Title: PGK1 (Phosphoglycerate kinase) in Canis lupus [E2RRC9]

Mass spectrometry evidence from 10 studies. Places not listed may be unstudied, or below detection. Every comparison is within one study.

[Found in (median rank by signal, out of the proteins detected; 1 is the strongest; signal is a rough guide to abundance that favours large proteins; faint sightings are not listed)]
- MDCK cells (Canis lupus familiaris with Influenza A virus) — no. 15 of 1300 (1 study)
- SI-6 cells (Canis lupus familiaris with Influenza A virus) — no. 18 of 1300 (1 study)
- endothelial colony-forming cells — no. 75 of 7200 (1 study)
- mammary gland stroma — no. 88 of 160 (1 study)
- mammary tumor — no. 860 of 2000 (1 study)

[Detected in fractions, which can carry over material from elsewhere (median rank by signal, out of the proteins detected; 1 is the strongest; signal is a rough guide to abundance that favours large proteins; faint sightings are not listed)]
- jejunum, mucus — no. 73 of 3500 (1 study)
- duodenum, mucus — no. 89 of 3300 (1 study)
- distal colon, mucus — no. 120 of 3600 (1 study)
- MDCK cells, extracellular vesicles — no. 60 of 680 (2 studies, 32 to 87)
- ileum, mucus — no. 130 of 3100 (1 study)
- proximal colon, mucus — no. 140 of 3200 (1 study)
- cecum, mucus — no. 140 of 2700 (1 study)
- adipose-derived mesenchymal stem cells, culture medium — no. 70 of 580 (2 studies, 52 to 87)
- cerebrospinal fluid, extracellular vesicles — no. 190 of 1300 (1 study)

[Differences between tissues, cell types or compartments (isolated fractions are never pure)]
- SEC fraction 3 (EV-enriched) vs intact CSF — pooled cerebrospinal fluid from dogs — 49× higher (n=3)
- SEC fraction 3 vs SEC fraction 4 — pooled cerebrospinal fluid from dogs — 4.4× higher (n=3)
- SEC fraction 3 vs SEC fraction 5 — pooled cerebrospinal fluid from dogs — 13× higher (n=3)